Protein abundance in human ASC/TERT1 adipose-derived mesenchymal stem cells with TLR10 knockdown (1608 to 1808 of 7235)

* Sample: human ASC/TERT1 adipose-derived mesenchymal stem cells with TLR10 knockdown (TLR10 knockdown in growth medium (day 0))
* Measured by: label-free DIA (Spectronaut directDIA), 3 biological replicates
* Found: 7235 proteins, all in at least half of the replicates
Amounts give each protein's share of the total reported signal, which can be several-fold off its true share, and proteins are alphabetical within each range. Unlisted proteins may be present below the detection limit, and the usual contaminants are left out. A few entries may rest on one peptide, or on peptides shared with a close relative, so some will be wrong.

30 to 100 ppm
symbol	accession	name
ABHD12	Q8N2K0	Lysophosphatidylserine lipase ABHD12
ABI1	Q8IZP0	Abl interactor 1
ACAA1	P09110	3-ketoacyl-CoA thiolase, peroxisomal
ACADSB	P45954	Short/branched chain specific acyl-CoA dehydrogenase, mitochondrial
ADSL	P30566	Adenylosuccinate lyase
AIP	O00170	AH receptor-interacting protein
AK4	P27144	Adenylate kinase 4, mitochondrial
AKR7A2	O43488	Aflatoxin B1 aldehyde reductase member 2
AKT1S1	Q96B36	Proline-rich AKT1 substrate 1
APPL2	Q8NEU8	DCC-interacting protein 13-beta
ATOX1	O00244	Copper transport protein ATOX1
ATP1B3	P54709	Sodium/potassium-transporting ATPase subunit beta-3
ATP5PO	P48047	ATP synthase peripheral stalk subunit OSCP, mitochondrial
ATP6V1C1	P21283	V-type proton ATPase subunit C 1
ATXN10	Q9UBB4	Ataxin-10
ATXN7L3B	Q96GX2	Ataxin-7-like protein 3B
BAX	Q07812	Apoptosis regulator BAX
BPNT2	Q9NX62	Golgi-resident adenosine 3',5'-bisphosphate 3'-phosphatase
BRIX1	Q8TDN6	Ribosome biogenesis protein BRX1 homolog
BYSL	Q13895	Bystin
C13orf46	A0A1B0GUA9	Uncharacterized protein C13orf46
CCDC188	H7C350	Coiled-coil domain-containing protein 188
CD2AP	Q9Y5K6	CD2-associated protein
CDK6	Q00534	Cyclin-dependent kinase 6
CHCHD1	Q96BP2	Small ribosomal subunit protein mS37
CHMP1A	Q9HD42	Charged multivesicular body protein 1a
CHP1	Q99653	Calcineurin B homologous protein 1
CMAS	Q8NFW8	N-acylneuraminate cytidylyltransferase
COL5A1	P20908	Collagen alpha-1(V) chain
COPS3	Q9UNS2	COP9 signalosome complex subunit 3
COX6A1	P12074	Cytochrome c oxidase subunit 6A1, mitochondrial
CPD	O75976	Carboxypeptidase D
CPM	P14384	Carboxypeptidase M
CPSF3	Q9UKF6	Cleavage and polyadenylation specificity factor subunit 3
CPSF7	Q8N684	Cleavage and polyadenylation specificity factor subunit 7
CRYL1	Q9Y2S2	Lambda-crystallin homolog
CSDE1	O75534	Cold shock domain-containing protein E1
CUL3	Q13618	Cullin-3
CUL5	Q93034	Cullin-5
CYP27A1	Q02318	Sterol 26-hydroxylase, mitochondrial
DCPS	Q96C86	m7GpppX diphosphatase
DCTPP1	Q9H773	dCTP pyrophosphatase 1
DDX18	Q9NVP1	ATP-dependent RNA helicase DDX18
DDX27	Q96GQ7	Probable ATP-dependent RNA helicase DDX27
DDX42	Q86XP3	ATP-dependent RNA helicase DDX42
DHX57	Q6P158	Putative ATP-dependent RNA helicase DHX57
DIS3	Q9Y2L1	Exosome complex exonuclease RRP44
DNAJC10	Q8IXB1	DnaJ homolog subfamily C member 10
DNAJC8	O75937	DnaJ homolog subfamily C member 8
DNPH1	O43598	5-hydroxymethyl-dUMP N-hydrolase
DRG2	P55039	Developmentally-regulated GTP-binding protein 2
EDC4	Q6P2E9	Enhancer of mRNA-decapping protein 4
EIF1AX	P47813	Eukaryotic translation initiation factor 1A, X-chromosomal
EIF2B5	Q13144	Translation initiation factor eIF2B subunit epsilon
EMC1	Q8N766	ER membrane protein complex subunit 1
ENDOD1	O94919	Endonuclease domain-containing 1 protein
EPN1	Q9Y6I3	Epsin-1
EPS15L1	Q9UBC2	Epidermal growth factor receptor substrate 15-like 1
ERLIN2	O94905	Erlin-2
EXOC7	Q9UPT5	Exocyst complex component 7
FBLN1	P23142	Fibulin-1
FHL3	Q13643	Four and a half LIM domains protein 3
FSTL1	Q12841	Follistatin-related protein 1
GABARAPL1	Q9H0R8	Gamma-aminobutyric acid receptor-associated protein-like 1
GATD1	Q8NB37	Glutamine amidotransferase-like class 1 domain-containing protein 1
GCLM	P48507	Glutamate--cysteine ligase regulatory subunit
GLIPR2	Q9H4G4	Golgi-associated plant pathogenesis-related protein 1
GMFB	P60983	Glia maturation factor beta
GNG12	Q9UBI6	Guanine nucleotide-binding protein G(I)/G(S)/G(O) subunit gamma-12
GUK1	Q16774	Guanylate kinase
HACD3	Q9P035	Very-long-chain (3R)-3-hydroxyacyl-CoA dehydratase 3
HEATR1	Q9H583	HEAT repeat-containing protein 1
HPCAL1	P37235	Hippocalcin-like protein 1
HSDL2	Q6YN16	Hydroxysteroid dehydrogenase-like protein 2
HSP90AB2P	Q58FF8	Putative heat shock protein HSP 90-beta 2
IDH3G	P51553	Isocitrate dehydrogenase [NAD] subunit gamma, mitochondrial
IDI1	Q13907	Isopentenyl-diphosphate Delta-isomerase 1
IFI35	P80217	Interferon-induced 35 kDa protein
IMP3	Q9NV31	U3 small nucleolar ribonucleoprotein protein IMP3
IRS2	Q9Y4H2	Insulin receptor substrate 2
ITGA2	P17301	Integrin alpha-2
ITGB5	P18084	Integrin beta-5
KANK2	Q63ZY3	KN motif and ankyrin repeat domain-containing protein 2
KDM4A	O75164	Lysine-specific demethylase 4A
KIF2A	O00139	Kinesin-like protein KIF2A
L3HYPDH	Q96EM0	Trans-3-hydroxy-L-proline dehydratase
LIPA	P38571	Lysosomal acid lipase/cholesteryl ester hydrolase
LMO7	Q8WWI1	LIM domain only protein 7
LYPLAL1	Q5VWZ2	Lysophospholipase-like protein 1
MACF1	Q9UPN3	Microtubule-actin cross-linking factor 1, isoforms 1/2/3/4/5
MAP1LC3B2/MAP1LC3B	A6NCE7	Microtubule-associated protein 1 light chain 3 beta 2
MAP7D1	Q3KQU3	MAP7 domain-containing protein 1
MRPL22	Q9NWU5	Large ribosomal subunit protein uL22m
MRPL50	Q8N5N7	Large ribosomal subunit protein mL50
MRPS10	P82664	Small ribosomal subunit protein uS10m
MRPS18B	Q9Y676	Small ribosomal subunit protein mS40
MRPS27	Q92552	Small ribosomal subunit protein mS27
MTHFD1L	Q6UB35	Monofunctional C1-tetrahydrofolate synthase, mitochondrial
MTREX	P42285	Exosome RNA helicase MTR4
MYBBP1A	Q9BQG0	Myb-binding protein 1A
NCEH1	Q6PIU2	Neutral cholesterol ester hydrolase 1
NDUFA2	O43678	NADH dehydrogenase [ubiquinone] 1 alpha subcomplex subunit 2
NDUFS6	O75380	NADH dehydrogenase [ubiquinone] iron-sulfur protein 6, mitochondrial
NIF3L1	Q9GZT8	NIF3-like protein 1
NIPSNAP2	O75323	Protein NipSnap homolog 2
NOTCH2	Q04721	Neurogenic locus notch homolog protein 2
NPC1	O15118	NPC intracellular cholesterol transporter 1
NRCAM	Q92823	Neuronal cell adhesion molecule
NSUN2	Q08J23	RNA cytosine C(5)-methyltransferase NSUN2
NUMB	P49757	Protein numb homolog
OSBPL3	Q9H4L5	Oxysterol-binding protein-related protein 3
PACS1	Q6VY07	Phosphofurin acidic cluster sorting protein 1
PARP4	Q9UKK3	Protein mono-ADP-ribosyltransferase PARP4
PBXIP1	Q96AQ6	Pre-B-cell leukemia transcription factor-interacting protein 1
PCOLCE	Q15113	Procollagen C-endopeptidase enhancer 1
PDE12	Q6L8Q7	2',5'-phosphodiesterase 12
PELP1	Q8IZL8	Proline-, glutamic acid- and leucine-rich protein 1
PGP	A6NDG6	Glycerol-3-phosphate phosphatase
PITRM1	Q5JRX3	Presequence protease, mitochondrial
PLCG1	P19174	1-phosphatidylinositol 4,5-bisphosphate phosphodiesterase gamma-1
PLPBP	O94903	Pyridoxal phosphate homeostasis protein
PLXNB2	O15031	Plexin-B2
PMM2	O15305	Phosphomannomutase 2
POTEJ	P0CG39	POTE ankyrin domain family member J
PPAT	Q06203	Amidophosphoribosyltransferase
PPID	Q08752	Peptidyl-prolyl cis-trans isomerase D
PPIE	Q9UNP9	Peptidyl-prolyl cis-trans isomerase E
PPP2R5D	Q14738	Serine/threonine-protein phosphatase 2A 56 kDa regulatory subunit delta isoform
PRKAR2A	P13861	cAMP-dependent protein kinase type II-alpha regulatory subunit
PRNP	P04156	Major prion protein
PRRC2A	P48634	Protein PRRC2A
PSMB9	P28065	Proteasome subunit beta type-9
PSMG1	O95456	Proteasome assembly chaperone 1
PSPH	P78330	Phosphoserine phosphatase
PTRHD1	Q6GMV3	Putative peptidyl-tRNA hydrolase PTRHD1
PURA	Q00577	Transcriptional activator protein Pur-alpha
PYCR2	Q96C36	Pyrroline-5-carboxylate reductase 2
PYM1	Q9BRP8	Partner of Y14 and mago
RAB34	Q9BZG1	Ras-related protein Rab-34
RABGGTA	Q92696	Geranylgeranyl transferase type-2 subunit alpha
RBFOX2	O43251	RNA binding protein fox-1 homolog 2
RBM25	P49756	RNA-binding protein 25
RBM3	P98179	RNA-binding protein 3
RECK	O95980	Reversion-inducing cysteine-rich protein with Kazal motifs
RELA	Q04206	Transcription factor p65
RHOA	P61586	Transforming protein RhoA
RRAGA	Q7L523	Ras-related GTP-binding protein A
RRAS	P10301	Ras-related protein R-Ras
RRP1	P56182	Ribosomal RNA processing protein 1 homolog A
RRP12	Q5JTH9	RRP12-like protein
RTL8C	A6ZKI3	Retrotransposon Gag-like protein 8C
RTP1	P59025	Receptor-transporting protein 1
RWDD1	Q9H446	RWD domain-containing protein 1
SAE1	Q9UBE0	SUMO-activating enzyme subunit 1
SART3	Q15020	Spliceosome associated factor 3, U4/U6 recycling protein
SCFD1	Q8WVM8	Sec1 family domain-containing protein 1
SDHA	P31040	Succinate dehydrogenase [ubiquinone] flavoprotein subunit, mitochondrial
SEC16A	O15027	Protein transport protein Sec16A
SERPINB1	P30740	Leukocyte elastase inhibitor
SH3GLB1	Q9Y371	Endophilin-B1
SLC25A22	Q9H936	Mitochondrial glutamate carrier 1
SLC35A4	L0R6Q1	SLC35A4 upstream open reading frame protein
SLC38A7	Q9NVC3	Sodium-coupled neutral amino acid transporter 7
SLC7A5	Q01650	Large neutral amino acids transporter small subunit 1
SMAD3	P84022	Mothers against decapentaplegic homolog 3
SNAP23	O00161	Synaptosomal-associated protein 23
SNRNP70	P08621	U1 small nuclear ribonucleoprotein 70 kDa
SON	P18583	Protein SON
SPARC	P09486	SPARC
SPATS2L	Q9NUQ6	SPATS2-like protein
SRBD1	Q8N5C6	S1 RNA-binding domain-containing protein 1
SSRP1	Q08945	FACT complex subunit SSRP1
STEAP3	Q658P3	Metalloreductase STEAP3
STX5	Q13190	Syntaxin-5
TBL3	Q12788	Transducin beta-like protein 3
THBS1	P07996	Thrombospondin-1
THOP1	P52888	Thimet oligopeptidase
TIAL1	Q01085	Nucleolysin TIAR
TIPRL	O75663	TIP41-like protein
TM9SF4	Q92544	Transmembrane 9 superfamily member 4
TMEM123	Q8N131	Porimin
TMEM33	P57088	Transmembrane protein 33
TNS3	Q68CZ2	Tensin-3
TOLLIP	Q9H0E2	Toll-interacting protein
TRAPPC3	O43617	Trafficking protein particle complex subunit 3
TRIOBP	Q9H2D6	TRIO and F-actin-binding protein
TSFM	P43897	Elongation factor Ts, mitochondrial
TSG101	Q99816	Tumor susceptibility gene 101 protein
TSPAN3	O60637	Tetraspanin-3
TXLNA	P40222	Alpha-taxilin
UAP1L1	Q3KQV9	UDP-N-acetylhexosamine pyrophosphorylase-like protein 1
UBE2D1/UBE2D4	P51668	Ubiquitin-conjugating enzyme E2 D1
UBE2E3	Q969T4	Ubiquitin-conjugating enzyme E2 E3
UBE2Z	Q9H832	Ubiquitin-conjugating enzyme E2 Z
VAC14	Q08AM6	Protein VAC14 homolog
VAPB	O95292	Vesicle-associated membrane protein-associated protein B/C
WASHC4	Q2M389	WASH complex subunit 4
WASL	O00401	Actin nucleation-promoting factor WASL
WDR77	Q9BQA1	Methylosome protein WDR77
WIPF1	O43516	WAS/WASL-interacting protein family member 1
YTHDF1	Q9BYJ9	YTH domain-containing family protein 1